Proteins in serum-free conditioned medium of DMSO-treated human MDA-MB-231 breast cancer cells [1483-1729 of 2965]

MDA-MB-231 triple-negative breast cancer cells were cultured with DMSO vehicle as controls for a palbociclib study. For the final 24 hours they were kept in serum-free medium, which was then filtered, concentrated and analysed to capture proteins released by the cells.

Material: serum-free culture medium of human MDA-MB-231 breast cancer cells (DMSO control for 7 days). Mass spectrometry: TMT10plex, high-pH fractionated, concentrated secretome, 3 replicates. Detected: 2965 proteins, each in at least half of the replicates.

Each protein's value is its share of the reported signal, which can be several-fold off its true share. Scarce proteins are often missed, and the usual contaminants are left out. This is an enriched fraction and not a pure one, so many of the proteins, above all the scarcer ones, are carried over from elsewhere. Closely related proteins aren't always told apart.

1483. EPDR1 [Q9UM22] [0.016%, annotated in: lysosome and secreted]
1484. KPNA6 [O60684] [0.016%]
1485. RPS17 [P08708] [0.016%, annotated in: cytoplasm and nucleus]
1486. RBBP9 [O75884] [0.016%]
1487. YKT6 [O15498] [0.015%, annotated in: cytoplasm and cytosol]
1488. GALK1 [P51570] [0.015%]
1489. PRRC1 [Q96M27] [0.015%, annotated in: Golgi and cytoplasm]
1490. SNRPB [P14678] [0.015%, annotated in: cytoplasm and cytosol]
1491. AREG [P15514] [0.015%, annotated in: membrane]
1492. SHTN1 [A0MZ66] [0.015%, annotated in: perikaryon and cell projection]
1493. MRC2 [Q9UBG0] [0.015%, annotated in: membrane]
1494. COL13A1 [Q5TAT6] [0.015%, annotated in: cell membrane and postsynaptic cell membrane]
1495. DCTN3 [O75935] [0.015%, annotated in: cytoplasm and cytoskeleton]
1496. SEMA3C [Q99985] [0.015%, annotated in: secreted]
1497. DTYMK [P23919] [0.015%]
1498. LMAN1 [P49257] [0.015%, annotated in: endoplasmic reticulum and Golgi]
1499. NAPG [Q99747] [0.015%, annotated in: membrane and Golgi]
1500. SRP14 [P37108] [0.015%, annotated in: cytoplasm]
1501. THRAP3 [Q9Y2W1] [0.015%, annotated in: nucleus and nucleoplasm]
1502. SOD3 [P08294] [0.015%, annotated in: secreted and extracellular space]
1503. F11 [P03951] [0.015%, annotated in: secreted]
1504. ACSS2 [Q9NR19] [0.015%, annotated in: cytoplasm and cytosol]
1505. RPA3 [P35244] [0.015%, annotated in: nucleus]
1506. LAMP1 [P11279] [0.015%, annotated in: lysosome and endosome membrane]
1507. CD74 [P04233] [0.015%, annotated in: cell membrane and endoplasmic reticulum]
1508. U2AF2 [P26368] [0.015%, annotated in: nucleus]
1509. PDAP1 [Q13442] [0.015%]
1510. LFNG [Q8NES3] [0.015%, annotated in: Golgi]
1511. GNPTG [Q9UJJ9] [0.015%, annotated in: secreted and Golgi]
1512. CSTF3 [Q12996] [0.015%, annotated in: nucleus]
1513. PPP4C [P60510] [0.015%, annotated in: cytoplasm and nucleus]
1514. ADAM19 [Q9H013] [0.015%, annotated in: membrane]
1515. UMPS [P11172] [0.015%]
1516. POGLUT3 [Q7Z4H8] [0.015%, annotated in: endoplasmic reticulum]
1517. ATP6V1E1 [P36543] [0.015%, annotated in: apical cell membrane and cytoplasmic vesicle]
1518. SF1 [Q15637] [0.015%, annotated in: nucleus]
1519. SCFD1 [Q8WVM8] [0.015%, annotated in: cytoplasm and endoplasmic reticulum]
1520. ST3GAL1 [Q11201] [0.015%, annotated in: Golgi and secreted]
1521. SNRPA [P09012] [0.015%, annotated in: nucleus]
1522. CDH6 [P55285] [0.015%, annotated in: cell membrane]
1523. UBLCP1 [Q8WVY7] [0.015%, annotated in: nucleus]
1524. RBBP7 [Q16576] [0.015%, annotated in: nucleus]
1525. NT5C [Q8TCD5] [0.015%, annotated in: cytoplasm]
1526. NIPSNAP3A [Q9UFN0] [0.015%, annotated in: cytoplasm and cytosol]
1527. TPM1 [P09493] [0.015%, annotated in: cytoplasm and cytoskeleton]
1528. RECK [O95980] [0.015%, annotated in: cell membrane]
1529. ATXN10 [Q9UBB4] [0.015%, annotated in: cytoplasm and perinuclear region]
1530. ISOC1 [Q96CN7] [0.015%]
1531. BMPER [Q8N8U9] [0.015%, annotated in: secreted]
1532. CSNK2A1 [P68400] [0.015%, annotated in: nucleus]
1533. DPP7 [Q9UHL4] [0.015%, annotated in: lysosome and cytoplasmic vesicle]
1534. MACROH2A1 [O75367] [0.015%, annotated in: nucleus and chromosome]
1535. CS [O75390] [0.015%, annotated in: mitochondrion]
1536. MAPKAPK3 [Q16644] [0.015%, annotated in: nucleus and cytoplasm]
1537. TIGAR [Q9NQ88] [0.015%, annotated in: cytoplasm and nucleus]
1538. GNAI2 [P04899] [0.015%, annotated in: cytoplasm and cytoskeleton]
1539. TIMM10 [P62072] [0.015%, annotated in: mitochondrion]
1540. TBC1D13 [Q9NVG8] [0.015%, annotated in: membrane and cytoplasm]
1541. A1BG [P04217] [0.015%, annotated in: secreted]
1542. RPS14 [P62263] [0.015%, annotated in: cytoplasm and nucleus]
1543. SAE1 [Q9UBE0] [0.015%, annotated in: nucleus]
1544. NEU1 [Q99519] [0.015%, annotated in: lysosome and cell membrane]
1545. FHL2 [Q14192] [0.015%, annotated in: cytoplasm and nucleus]
1546. CASP8 [Q14790] [0.015%, annotated in: cytoplasm and nucleus]
1547. TTN [Q8WZ42] [0.015%, annotated in: cytoplasm and nucleus]
1548. CHST15 [Q7LFX5] [0.015%, annotated in: Golgi]
1549. NQO2 [P16083] [0.015%, annotated in: cytoplasm]
1550. FAF1 [Q9UNN5] [0.015%, annotated in: nucleus]
1551. RPL37 [P61927] [0.015%, annotated in: cytoplasm]
1552. HIBCH [Q6NVY1] [0.014%, annotated in: mitochondrion]
1553. SERPING1 [P05155] [0.014%, annotated in: secreted]
1554. SERPINB8 [P50452] [0.014%, annotated in: cytoplasm]
1555. MAD2L1 [Q13257] [0.014%, annotated in: nucleus and chromosome]
1556. UBR4 [Q5T4S7] [0.014%, annotated in: cytoplasm and cytoskeleton]
1557. PM20D2 [Q8IYS1] [0.014%]
1558. TG [P01266] [0.014%, annotated in: secreted]
1559. GLTP [Q9NZD2] [0.014%, annotated in: cytoplasm]
1560. FERMT3 [Q86UX7] [0.014%, annotated in: cell projection and podosome]
1561. ITCH [Q96J02] [0.014%, annotated in: cell membrane and cytoplasm]
1562. FAM50A [Q14320] [0.014%, annotated in: nucleus]
1563. IGF2 [P01344] [0.014%, annotated in: secreted]
1564. BDNF [P23560] [0.014%, annotated in: secreted]
1565. SLC2A1 [P11166] [0.014%, annotated in: cell membrane and melanosome]
1566. SDC1 [P18827] [0.014%, annotated in: membrane and secreted]
1567. EIF2AK2 [P19525] [0.014%, annotated in: cytoplasm and nucleus]
1568. IL18 [Q14116] [0.014%, annotated in: cytoplasm and cytosol]
1569. EIF1AX [P47813] [0.014%, annotated in: cytoplasm]
1570. CDH2 [P19022] [0.014%, annotated in: cell membrane and sarcolemma]
1571. SNX3 [O60493] [0.014%, annotated in: early endosome and cytoplasmic vesicle]
1572. ENPP4 [Q9Y6X5] [0.014%, annotated in: cell membrane]
1573. CTSS [P25774] [0.014%, annotated in: lysosome and secreted]
1574. MPI [P34949] [0.014%, annotated in: cytoplasm]
1575. ACAT1 [P24752] [0.014%, annotated in: mitochondrion]
1576. PSMD10 [O75832] [0.014%, annotated in: cytoplasm and nucleus]
1577. TOLLIP [Q9H0E2] [0.014%, annotated in: cytoplasm and endosome]
1578. VPS36 [Q86VN1] [0.014%, annotated in: cytoplasm and endosome]
1579. AK2 [P54819] [0.014%, annotated in: mitochondrion]
1580. ARHGAP18 [Q8N392] [0.014%, annotated in: cytoplasm]
1581. PRKCA [P17252] [0.014%, annotated in: cytoplasm and cell membrane]
1582. NIT1 [Q86X76] [0.014%, annotated in: mitochondrion and cytoplasm]
1583. CLIC6 [Q96NY7] [0.014%, annotated in: cytoplasm and cell membrane]
1584. CTH [P32929] [0.014%, annotated in: cytoplasm]
1585. CD14 [P08571] [0.014%, annotated in: cell membrane and secreted]
1586. NAE1 [Q13564] [0.014%, annotated in: cell membrane]
1587. NUDT1 [P36639] [0.014%, annotated in: cytoplasm and cytosol]
1588. SQSTM1 [Q13501] [0.014%, annotated in: cytoplasmic vesicle and autophagosome]
1589. PAIP1 [Q9H074] [0.014%, annotated in: cytoplasm]
1590. FJX1 [Q86VR8] [0.014%, annotated in: secreted]
1591. RAD23A [P54725] [0.014%, annotated in: nucleus]
1592. LGALS8 [O00214] [0.014%, annotated in: cytoplasmic vesicle and cytoplasm]
1593. SUCLG2 [Q96I99] [0.014%, annotated in: mitochondrion]
1594. FAHD1 [Q6P587] [0.014%, annotated in: mitochondrion and cytoplasm]
1595. TYMS [P04818] [0.014%, annotated in: nucleus and cytoplasm]
1596. PDGFRL [Q15198] [0.014%, annotated in: secreted]
1597. STX12 [Q86Y82] [0.014%, annotated in: endosome membrane and Golgi]
1598. COPG2 [Q9UBF2] [0.014%, annotated in: cytoplasm and cytosol]
1599. AMIGO2 [Q86SJ2] [0.014%, annotated in: cell membrane and nucleus]
1600. EXOSC2 [Q13868] [0.014%, annotated in: cytoplasm and nucleus]
1601. SARNP [P82979] [0.014%, annotated in: nucleus]
1602. LMO7 [Q8WWI1] [0.014%]
1603. NUDT2 [P50583] [0.014%]
1604. RAB35 [Q15286] [0.014%, annotated in: cell membrane and membrane]
1605. NAA10 [P41227] [0.014%, annotated in: cytoplasm and nucleus]
1606. DLST [P36957] [0.014%, annotated in: mitochondrion and nucleus]
1607. MCM3 [P25205] [0.014%, annotated in: nucleus and chromosome]
1608. DPYD [Q12882] [0.014%, annotated in: cytoplasm]
1609. NCDN [Q9UBB6] [0.014%, annotated in: cytoplasm and cytosol]
1610. ARF1 [P84077] [0.014%, annotated in: Golgi and synapse]
1611. FZD6 [O60353] [0.014%, annotated in: membrane and cell membrane]
1612. NPC1 [O15118] [0.014%, annotated in: late endosome membrane and lysosome]
1613. PPIL3 [Q9H2H8] [0.014%]
1614. CHMP1B [Q7LBR1] [0.014%, annotated in: cytoplasm and cytosol]
1615. SEZ6L2 [Q6UXD5] [0.014%, annotated in: cell membrane and endoplasmic reticulum]
1616. CUL1 [Q13616] [0.014%]
1617. GNAS [Q5JWF2] [0.014%, annotated in: cell membrane and apical cell membrane]
1618. HAGH [Q16775] [0.014%, annotated in: mitochondrion and cytoplasm]
1619. SF3A3 [Q12874] [0.014%, annotated in: nucleus]
1620. C1S [P09871] [0.014%, annotated in: secreted and cell surface]
1621. DLGAP5 [Q15398] [0.014%, annotated in: nucleus and cytoplasm]
1622. COX17 [Q14061] [0.014%, annotated in: mitochondrion and cytoplasm]
1623. SF3B6 [Q9Y3B4] [0.014%, annotated in: nucleus]
1624. LANCL2 [Q9NS86] [0.014%, annotated in: nucleus and cytoplasm]
1625. RAB1B [Q9H0U4] [0.013%, annotated in: cytoplasm and membrane]
1626. DDX6 [P26196] [0.013%, annotated in: cytoplasm and p-body]
1627. VRK1 [Q99986] [0.013%, annotated in: nucleus and cytoplasm]
1628. PSME4 [Q14997] [0.013%, annotated in: cytoplasm and cytosol]
1629. MYL12B [O14950] [0.013%]
1630. POFUT1 [Q9H488] [0.013%, annotated in: endoplasmic reticulum]
1631. PPP1CA [P62136] [0.013%, annotated in: cytoplasm and nucleus]
1632. OSGEP [Q9NPF4] [0.013%, annotated in: cytoplasm and nucleus]
1633. ANKFY1 [Q9P2R3] [0.013%, annotated in: cytoplasm and endosome membrane]
1634. LANCL1 [O43813] [0.013%, annotated in: cytoplasm and cell membrane]
1635. DUSP23 [Q9BVJ7] [0.013%, annotated in: cytoplasm and cytosol]
1636. CNN2 [Q99439] [0.013%]
1637. TACSTD2 [P09758] [0.013%, annotated in: membrane]
1638. BCAP31 [P51572] [0.013%, annotated in: endoplasmic reticulum]
1639. MARCKSL1 [P49006] [0.013%, annotated in: cytoplasm and cytoskeleton]
1640. HHIP [Q96QV1] [0.013%, annotated in: cell membrane and secreted]
1641. ABCF1 [Q8NE71] [0.013%, annotated in: cytoplasm and nucleus]
1642. PDXK [O00764] [0.013%, annotated in: cytoplasm and cytosol]
1643. DAZAP1 [Q96EP5] [0.013%, annotated in: cytoplasm and nucleus]
1644. RHEB [Q15382] [0.013%, annotated in: endomembrane system and lysosome]
1645. ECHS1 [P30084] [0.013%, annotated in: mitochondrion]
1646. ARMC6 [Q6NXE6] [0.013%]
1647. PDCL3 [Q9H2J4] [0.013%, annotated in: cytoplasm and perinuclear region]
1648. AGFG1 [P52594] [0.013%, annotated in: nucleus and cytoplasmic vesicle]
1649. UBE2L3 [P68036] [0.013%, annotated in: nucleus and cytoplasm]
1650. RAB5A [P20339] [0.013%, annotated in: cell membrane and early endosome membrane]
1651. CD81 [P60033] [0.013%, annotated in: cell membrane and basolateral cell membrane]
1652. SNX12 [Q9UMY4] [0.013%, annotated in: membrane]
1653. EFL1 [Q7Z2Z2] [0.013%]
1654. RAB1A [P62820] [0.013%, annotated in: Golgi and endoplasmic reticulum]
1655. PLD3 [Q8IV08] [0.013%, annotated in: endoplasmic reticulum and lysosome]
1656. B3GAT3 [O94766] [0.013%, annotated in: Golgi]
1657. H2AC20 [Q16777] [0.013%, annotated in: nucleus and chromosome]
1658. AK3 [Q9UIJ7] [0.013%, annotated in: mitochondrion]
1659. ESAM [Q96AP7] [0.013%, annotated in: cell junction and adherens junction]
1660. TGFBR3 [Q03167] [0.013%, annotated in: cell membrane and secreted]
1661. SAMHD1 [Q9Y3Z3] [0.013%, annotated in: nucleus and chromosome]
1662. ZNF706 [Q9Y5V0] [0.013%, annotated in: cytoplasm and nucleus]
1663. ICAM2 [P13598] [0.013%, annotated in: membrane and cell projection]
1664. SETD7 [Q8WTS6] [0.013%, annotated in: nucleus and chromosome]
1665. RTF2 [Q9BY42] [0.013%, annotated in: chromosome]
1666. CLIC3 [O95833] [0.013%, annotated in: nucleus and membrane]
1667. USP39 [Q53GS9] [0.013%, annotated in: nucleus]
1668. RAI14 [Q9P0K7] [0.013%, annotated in: cytoplasm and cytoskeleton]
1669. BOLA2 [Q9H3K6] [0.013%, annotated in: cytoplasm and nucleus]
1670. MVK [Q03426] [0.013%, annotated in: cytoplasm and peroxisome]
1671. SRSF1 [Q07955] [0.013%, annotated in: cytoplasm and nucleus]
1672. PSMB9 [P28065] [0.013%, annotated in: cytoplasm and nucleus]
1673. BABAM1 [Q9NWV8] [0.013%, annotated in: cytoplasm and nucleus]
1674. LRRC59 [Q96AG4] [0.013%, annotated in: microsome membrane and endoplasmic reticulum]
1675. AHNAK2 [Q8IVF2] [0.013%, annotated in: nucleus]
1676. CKS1B [P61024] [0.013%]
1677. SCLY [Q96I15] [0.013%, annotated in: cytoplasm and cytosol]
1678. TFG [Q92734] [0.013%, annotated in: endoplasmic reticulum]
1679. FAM20B [O75063] [0.013%, annotated in: Golgi]
1680. CAVIN2 [O95810] [0.013%, annotated in: cytoplasm and cytosol]
1681. MAGED2 [Q9UNF1] [0.013%]
1682. MAP1LC3B [Q9GZQ8] [0.013%, annotated in: cytoplasmic vesicle and autophagosome membrane]
1683. NEGR1 [Q7Z3B1] [0.013%, annotated in: cell membrane]
1684. TPMT [P51580] [0.013%, annotated in: cytoplasm]
1685. RPS23 [P62266] [0.013%, annotated in: cytoplasm and cytosol]
1686. NDST1 [P52848] [0.013%, annotated in: Golgi]
1687. OGA [O60502] [0.013%, annotated in: nucleus and cytoplasm]
1688. TBC1D4 [O60343] [0.013%, annotated in: cytoplasm]
1689. PPM1A [P35813] [0.012%, annotated in: nucleus and cytoplasm]
1690. LYPLAL1 [Q5VWZ2] [0.012%, annotated in: cytoplasm and cytosol]
1691. ATP1B3 [P54709] [0.012%, annotated in: apical cell membrane and basolateral cell membrane]
1692. TRIM21 [P19474] [0.012%, annotated in: cytoplasm and cytoplasmic vesicle]
1693. SEC22B [O75396] [0.012%, annotated in: endoplasmic reticulum and Golgi]
1694. RAB14 [P61106] [0.012%, annotated in: recycling endosome and early endosome membrane]
1695. HSPA14 [Q0VDF9] [0.012%, annotated in: cytoplasm and cytosol]
1696. CTNND1 [O60716] [0.012%, annotated in: cell junction and adherens junction]
1697. CD63 [P08962] [0.012%, annotated in: cell membrane and lysosome]
1698. SSRP1 [Q08945] [0.012%, annotated in: nucleus and nucleolus]
1699. ABHD14A [Q9BUJ0] [0.012%, annotated in: cytoplasm and membrane]
1700. DRG1 [Q9Y295] [0.012%, annotated in: nucleus and cytoplasm]
1701. SMC4 [Q9NTJ3] [0.012%, annotated in: nucleus and cytoplasm]
1702. TUBB3 [Q13509] [0.012%, annotated in: cytoplasm and cytoskeleton]
1703. CARHSP1 [Q9Y2V2] [0.012%, annotated in: cytoplasm and p-body]
1704. HNRNPUL1 [Q9BUJ2] [0.012%, annotated in: nucleus]
1705. CAPZA2 [P47755] [0.012%]
1706. ACSL4 [O60488] [0.012%, annotated in: mitochondrion and peroxisome]
1707. EWSR1 [Q01844] [0.012%, annotated in: nucleus and cytoplasm]
1708. PTN [P21246] [0.012%, annotated in: secreted]
1709. TP53I3 [Q53FA7] [0.012%]
1710. MLEC [Q14165] [0.012%, annotated in: endoplasmic reticulum]
1711. RNASE1 [P07998] [0.012%, annotated in: secreted]
1712. ITGAV [P06756] [0.012%, annotated in: cell membrane and cell junction]
1713. LIPG [Q9Y5X9] [0.012%, annotated in: secreted]
1714. IFIT1 [P09914] [0.012%, annotated in: cytoplasm]
1715. RASA1 [P20936] [0.012%, annotated in: cytoplasm]
1716. MATR3 [P43243] [0.012%, annotated in: nucleus]
1717. GGPS1 [O95749] [0.012%, annotated in: cytoplasm and perinuclear region]
1718. PRG4 [Q92954] [0.012%, annotated in: secreted]
1719. CDK5RAP3 [Q96JB5] [0.012%, annotated in: endoplasmic reticulum and cytoplasm]
1720. PPM1B [O75688] [0.012%, annotated in: cytoplasm and cytosol]
1721. UFC1 [Q9Y3C8] [0.012%]
1722. ARFIP1 [P53367] [0.012%, annotated in: Golgi]
1723. MYO6 [Q9UM54] [0.012%, annotated in: Golgi and nucleus]
1724. EFNA5 [P52803] [0.012%, annotated in: cell membrane and membrane]
1725. UFM1 [P61960] [0.012%, annotated in: nucleus and cytoplasm]
1726. ESYT1 [Q9BSJ8] [0.012%, annotated in: endoplasmic reticulum and cell membrane]
1727. RIDA [P52758] [0.012%, annotated in: cytoplasm and nucleus]
1728. FAM20C [Q8IXL6] [0.012%, annotated in: Golgi and secreted]
1729. TAF15 [Q92804] [0.012%, annotated in: nucleus and cytoplasm]